## APZ42_017594 (60S ribosomal protein L13a), Daphnia magna

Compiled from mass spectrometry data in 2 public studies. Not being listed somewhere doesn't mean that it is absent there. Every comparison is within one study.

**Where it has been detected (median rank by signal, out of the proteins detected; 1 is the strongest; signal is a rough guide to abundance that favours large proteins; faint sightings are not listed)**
  whole body | #150 of 4400 (1 study)
  gut | #190 of 5000 (1 study)
  whole organism | #200 of 2300 (1 study)